Proteins of laser-microdissected alveoli adjacent to fibrosis in human idiopathic pulmonary fibrosis lung (1 to 241 of 1691)

Idiopathic pulmonary fibrosis (IPF) is a progressive scarring disease of the lung with a patchy pattern, called usual interstitial pneumonia, in which normal-looking lung lies next to dense fibrosis. Alveolar regions that looked histologically normal were cut by laser capture microdissection from fixed, stained sections of IPF lungs removed at transplantation and analysed by label-free mass spectrometry.

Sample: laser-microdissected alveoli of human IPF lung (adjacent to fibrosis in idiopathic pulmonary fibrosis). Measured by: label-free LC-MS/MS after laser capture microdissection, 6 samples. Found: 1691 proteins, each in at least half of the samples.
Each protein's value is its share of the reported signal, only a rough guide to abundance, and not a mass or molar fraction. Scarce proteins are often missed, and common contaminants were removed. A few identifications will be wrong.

HBB, Hemoglobin subunit beta | 12%
ACTG1/ACTB, Actin, cytoplasmic 2 | 6.9%
HBA1, Hemoglobin subunit alpha | 6.5%
H4C1, Histone H4 | 3.4%
VIM, Vimentin | 1.8%
H3-7, Histone H3-7 | 1.7%
ANXA2/ANXA2P2, Annexin A2 | 1.3%
ALB, Albumin | 1.3%
COL1A2, Collagen alpha-2(I) chain | 0.97%
EEF1A1/EEF1A1P5/EEF1A2, Elongation factor 1-alpha 1 | 0.85%
COL1A1, Collagen alpha-1(I) chain | 0.83%
SFTPA1/SFTPA2, Pulmonary surfactant-associated protein A1 | 0.82%
S100A9, Protein S100-A9 | 0.74%
S100A6, Protein S100-A6 | 0.68%
ANXA5, Annexin A5 | 0.58%
PSME2, Proteasome activator complex subunit 2 | 0.57%
CFL1, Cofilin-1 | 0.56%
FTL, Ferritin light chain | 0.53%
PKM, Pyruvate kinase PKM | 0.52%
COL3A1, Collagen alpha-1(III) chain | 0.51%
UBA52/RPS27A/UBB/…, Ubiquitin-ribosomal protein eL40 fusion protein | 0.5%
GAPDH, Glyceraldehyde-3-phosphate dehydrogenase | 0.49%
HBD, Hemoglobin subunit delta | 0.44%
S100A8, Protein S100-A8 | 0.42%
H3C15/H3-3A/H3C1/…, Histone H3.2 | 0.42%
NAPSA, Napsin-A | 0.36%
LMNA, Prelamin-A/C | 0.34%
KRT18, Keratin, type I cytoskeletal 18 | 0.34%
COL6A1, Collagen alpha-1(VI) chain | 0.34%
TUBB, Tubulin beta chain | 0.33%
HSPB1, Heat shock protein beta-1 | 0.3%
CALM3/CALM2/CALM1, Calmodulin-3 | 0.3%
ATP5F1A, ATP synthase F(1) complex subunit alpha, mitochondrial | 0.3%
KRT8, Keratin, type II cytoskeletal 8 | 0.3%
COL6A3, Collagen alpha-3(VI) chain | 0.29%
IGHA1, Immunoglobulin heavy constant alpha 1 | 0.29%
HNRNPA2B1, Heterogeneous nuclear ribonucleoproteins A2/B1 | 0.29%
ELANE, Neutrophil elastase | 0.28%
MSN, Moesin | 0.27%
ANXA1, Annexin A1 | 0.27%
S100A4, Protein S100-A4 | 0.27%
IGKC, Immunoglobulin kappa constant | 0.24%
LYZ, Lysozyme C | 0.24%
TPSAB1/TPSB2/TPSD1, Tryptase alpha/beta-1 | 0.24%
CTSG, Cathepsin G | 0.24%
ENO1, Alpha-enolase | 0.22%
AOC3, Amine oxidase [copper-containing] 3 | 0.22%
LTF, Lactotransferrin | 0.22%
RPL8, Large ribosomal subunit protein uL2 | 0.21%
PRDX1, Peroxiredoxin-1 | 0.21%
PTPN6, Tyrosine-protein phosphatase non-receptor type 6 | 0.21%, seen in 5 of 6
TGM2, Protein-glutamine gamma-glutamyltransferase 2 | 0.21%
FLNA, Filamin-A | 0.21%
IGHG1, Immunoglobulin heavy constant gamma 1 | 0.21%
PDIA3, Protein disulfide-isomerase A3 | 0.21%
STOM, Stomatin | 0.2%
ALDOA, Fructose-bisphosphate aldolase A | 0.2%
MYH9, Myosin-9 | 0.2%
H2AC14/H2AC12/H2AJ/…, Histone H2A type 1-J | 0.2%
ATP5F1B, ATP synthase F(1) complex subunit beta, mitochondrial | 0.2%
HSPA8, Heat shock cognate 71 kDa protein | 0.19%
ANXA3, Annexin A3 | 0.19%
COL6A2, Collagen alpha-2(VI) chain | 0.19%
HSP90AA1, Heat shock protein HSP 90-alpha | 0.19%
TPM4, Tropomyosin alpha-4 chain | 0.19%
HSPA5, Endoplasmic reticulum chaperone BiP | 0.19%
TPM3, Tropomyosin alpha-3 chain | 0.19%
GSTP1, Glutathione S-transferase P | 0.19%
PPIA, Peptidyl-prolyl cis-trans isomerase A | 0.18%
PFN1, Profilin-1 | 0.18%
TAGLN2, Transgelin-2 | 0.18%
RPS6, Small ribosomal subunit protein eS6 | 0.18%
DPYSL2, Dihydropyrimidinase-related protein 2 | 0.17%
LCP1, Plastin-2 | 0.17%
HSP90B1, Endoplasmin | 0.17%
GSN, Gelsolin | 0.17%
CTSD, Cathepsin D | 0.17%
EHD2, EH domain-containing protein 2 | 0.17%
FGG, Fibrinogen gamma chain | 0.17%
FN1, Fibronectin | 0.17%
CAVIN1, Caveolae-associated protein 1 | 0.17%
SPTBN1, Spectrin beta chain, non-erythrocytic 1 | 0.16%
ANXA6, Annexin A6 | 0.16%
TPI1, Triosephosphate isomerase | 0.16%
CAPG, Macrophage-capping protein | 0.16%
FABP5, Fatty acid-binding protein 5 | 0.16%
MYL6, Myosin light polypeptide 6 | 0.16%
PGK1, Phosphoglycerate kinase 1 | 0.15%
HLA-DRA, HLA class II histocompatibility antigen, DR alpha chain | 0.15%
HSP90AB1, Heat shock protein HSP 90-beta | 0.15%
ASAH1, Acid ceramidase | 0.14%
FBN1, Fibrillin-1 | 0.14%
PRDX2, Peroxiredoxin-2 | 0.14%
H2BC4/H2BC14/H2BC15/…, Histone H2B type 1-C/E/F/G/I | 0.14%
CYB5A, Cytochrome b5 | 0.14%
CAT, Catalase | 0.14%
YWHAZ, 14-3-3 protein zeta/delta | 0.13%
LGALS3, Galectin-3 | 0.13%
TKT, Transketolase | 0.13%
HNRNPK, Heterogeneous nuclear ribonucleoprotein K | 0.13%
MYO1C, Unconventional myosin-Ic | 0.13%
TMSB4X, Thymosin beta-4 | 0.12%
EZR, Ezrin | 0.12%
CLTC, Clathrin heavy chain 1 | 0.12%
PLEC, Plectin | 0.12%
LDHA, L-lactate dehydrogenase A chain | 0.12%
MPO, Myeloperoxidase | 0.12%
HLA-A, HLA class I histocompatibility antigen, A alpha chain | 0.12%
ARPC4, Actin-related protein 2/3 complex subunit 4 | 0.12%
RPSA, Small ribosomal subunit protein uS2 | 0.12%
MYL12A/MYL12B, Myosin regulatory light chain 12A | 0.12%
HSD17B4, Peroxisomal multifunctional enzyme type 2 | 0.12%
PPIB, Peptidyl-prolyl cis-trans isomerase B | 0.12%
FTH1, Ferritin heavy chain | 0.12%
B2M, Beta-2-microglobulin | 0.11%
ANXA4, Annexin A4 | 0.11%
SPTAN1, Spectrin alpha chain, non-erythrocytic 1 | 0.11%
PRDX3, Thioredoxin-dependent peroxide reductase, mitochondrial | 0.11%
APCS, Serum amyloid P-component | 0.11%
MT-CO2, Cytochrome c oxidase subunit 2 | 0.11%
ADH1B, All-trans-retinol dehydrogenase [NAD(+)] ADH1B | 0.11%
H1-0, Histone H1.0 | 0.11%
FGA, Fibrinogen alpha chain | 0.11%
YWHAB, 14-3-3 protein beta/alpha | 0.11%
LUM, Lumican | 0.11%
H2AZ2/H2AZ1, Histone H2A.V | 0.11%
EPHX1, Epoxide hydrolase 1 | 0.1%
RPS13, Small ribosomal subunit protein uS15 | 0.1%
RPS9, Small ribosomal subunit protein uS4 | 0.1%
YWHAE, 14-3-3 protein epsilon | 0.1%
TF, Serotransferrin | 0.099%
ALDH2, Aldehyde dehydrogenase, mitochondrial | 0.099%
RPL7, Large ribosomal subunit protein uL30 | 0.099%
P4HB, Protein disulfide-isomerase | 0.098%
MFAP4, Microfibril-associated glycoprotein 4 | 0.098%
WARS1, Tryptophan--tRNA ligase, cytoplasmic | 0.097%
S100A11, Protein S100-A11 | 0.097%
NUP205, Nuclear pore complex protein Nup205 | 0.097%, seen in 3 of 6
SFN, 14-3-3 protein sigma | 0.095%, seen in 5 of 6
RPL15, Large ribosomal subunit protein eL15 | 0.094%
ARPC3, Actin-related protein 2/3 complex subunit 3 | 0.094%
TXN, Thioredoxin | 0.094%
MYH14, Myosin-14 | 0.094%
EEF2, Elongation factor 2 | 0.093%
C3, Complement C3 | 0.092%
AHNAK, Neuroblast differentiation-associated protein AHNAK | 0.091%
RPS18, Small ribosomal subunit protein uS13 | 0.091%
RPS3, Small ribosomal subunit protein uS3 | 0.09%
RPL22, Large ribosomal subunit protein eL22 | 0.09%
PRDX5, Peroxiredoxin-5, mitochondrial | 0.09%
RPL31, Large ribosomal subunit protein eL31 | 0.09%
H2AC6/H2AC25/H2AC4, Histone H2A type 1-C | 0.09%
PRDX6, Peroxiredoxin-6 | 0.089%
MDH2, Malate dehydrogenase, mitochondrial | 0.088%
CORO1A, Coronin-1A | 0.088%
RPS16, Small ribosomal subunit protein uS9 | 0.088%
GPRC5A, Retinoic acid-induced protein 3 | 0.088%
SNRPD3, Small nuclear ribonucleoprotein Sm D3 | 0.087%
NIT2, Omega-amidase NIT2 | 0.087%, seen in 3 of 6
RPL18, Large ribosomal subunit protein eL18 | 0.087%
ACTN4, Alpha-actinin-4 | 0.087%
SRSF3, Serine/arginine-rich splicing factor 3 | 0.087%, seen in 5 of 6
RPL13, Large ribosomal subunit protein eL13 | 0.086%
RPL4, Large ribosomal subunit protein uL4 | 0.086%
DPT, Dermatopontin | 0.086%
LDHB, L-lactate dehydrogenase B chain | 0.085%
CA1, Carbonic anhydrase 1 | 0.085%
HNRNPM, Heterogeneous nuclear ribonucleoprotein M | 0.085%
HNRNPC, Heterogeneous nuclear ribonucleoproteins C1/C2 | 0.084%
SRSF2, Serine/arginine-rich splicing factor 2 | 0.084%
CYB5R3, NADH-cytochrome b5 reductase 3 | 0.083%
SLC25A3, Solute carrier family 25 member 3 | 0.083%
A2M, Alpha-2-macroglobulin | 0.083%
CANX, Calnexin | 0.083%
IQGAP1, Ras GTPase-activating-like protein IQGAP1 | 0.083%
HADHB, Trifunctional enzyme subunit beta, mitochondrial | 0.082%
PDIA6, Protein disulfide-isomerase A6 | 0.081%
CEACAM6, Cell adhesion molecule CEACAM6 | 0.081%
VCL, Vinculin | 0.08%
HNRNPU, Heterogeneous nuclear ribonucleoprotein U | 0.08%
EEF1D, Elongation factor 1-delta | 0.08%
CAVIN2, Caveolae-associated protein 2 | 0.08%
HP, Haptoglobin | 0.08%
RPS28, Small ribosomal subunit protein eS28 | 0.08%, seen in 5 of 6
HNRNPA1/HNRNPA1L2, Heterogeneous nuclear ribonucleoprotein A1 | 0.079%
HNRNPA3, Heterogeneous nuclear ribonucleoprotein A3 | 0.079%
RPL27A, Large ribosomal subunit protein uL15 | 0.079%
ESYT1, Extended synaptotagmin-1 | 0.079%
RNH1, Ribonuclease inhibitor | 0.079%
TLN1, Talin-1 | 0.079%
LGALS1, Galectin-1 | 0.078%
SERPINA3, Alpha-1-antichymotrypsin | 0.078%
CAV1, Caveolin-1 | 0.078%
GANAB, Neutral alpha-glucosidase AB | 0.077%
MAOA, Amine oxidase [flavin-containing] A | 0.077%
SFPQ, Splicing factor, proline- and glutamine-rich | 0.077%
PLOD3, Multifunctional procollagen lysine hydroxylase and glycosyltransferase LH3 | 0.077%, seen in 5 of 6
VAT1, Synaptic vesicle membrane protein VAT-1 homolog | 0.077%
HNRNPA0, Heterogeneous nuclear ribonucleoprotein A0 | 0.076%
RPS4X, Small ribosomal subunit protein eS4, X isoform | 0.075%
RPS15A, Small ribosomal subunit protein uS8 | 0.075%
ARPC5, Actin-related protein 2/3 complex subunit 5 | 0.074%
TUFM, Elongation factor Tu, mitochondrial | 0.074%
CLIC1, Chloride intracellular channel protein 1 | 0.073%
CAPZB, F-actin-capping protein subunit beta | 0.073%
RPS25, Small ribosomal subunit protein eS25 | 0.073%
POSTN, Periostin | 0.073%
RAP1B/RAP1A/RAP1BL, Ras-related protein Rap-1b | 0.073%
RPL10, Large ribosomal subunit protein uL16 | 0.073%
PEBP1, Phosphatidylethanolamine-binding protein 1 | 0.073%
SOD2, Superoxide dismutase [Mn], mitochondrial | 0.073%
RPS19, Small ribosomal subunit protein eS19 | 0.073%
ALOX5AP, Arachidonate 5-lipoxygenase-activating protein | 0.072%, seen in 4 of 6
HNRNPD, Heterogeneous nuclear ribonucleoprotein D0 | 0.071%
SERPINH1, Serpin H1 | 0.071%
SERPINA1, Alpha-1-antitrypsin | 0.071%
FGB, Fibrinogen beta chain | 0.071%
RACK1, Small ribosomal subunit protein RACK1 | 0.07%
YWHAH, 14-3-3 protein eta | 0.07%
ARF4, ADP-ribosylation factor 4 | 0.07%
IGHG2, Immunoglobulin heavy constant gamma 2 | 0.07%, seen in 5 of 6
EEF1G, Elongation factor 1-gamma | 0.07%
MVP, Major vault protein | 0.069%
FASN, Fatty acid synthase | 0.069%
PHB2, Prohibitin-2 | 0.068%
COX5A, Cytochrome c oxidase subunit 5A, mitochondrial | 0.067%
SFTPB, Pulmonary surfactant-associated protein B | 0.067%
ANXA7, Annexin A7 | 0.067%
AK1, Adenylate kinase isoenzyme 1 | 0.067%
HSPG2, Basement membrane-specific heparan sulfate proteoglycan core protein | 0.066%
TPP1, Tripeptidyl-peptidase 1 | 0.066%
CAP1, Adenylyl cyclase-associated protein 1 | 0.066%
ARPC2, Actin-related protein 2/3 complex subunit 2 | 0.066%
PCBP1, Poly(rC)-binding protein 1 | 0.066%
CTSZ, Cathepsin Z | 0.065%
COL4A2, Collagen alpha-2(IV) chain | 0.065%
RAB11B/RAB11A, Ras-related protein Rab-11B | 0.065%
ACTN1, Alpha-actinin-1 | 0.065%
RPL13A, Large ribosomal subunit protein uL13 | 0.064%
SELENBP1, Methanethiol oxidase | 0.063%
RPL10A, Large ribosomal subunit protein uL1 | 0.063%

Haemoglobin chains lead the list, reflecting blood in the capillary-rich alveolar walls. Surfactant protein A, napsin A and keratins 8 and 18 mark the alveolar epithelium, while neutrophil elastase, cathepsin G, lactotransferrin, lysozyme and S100A8/A9 point to infiltrating myeloid cells.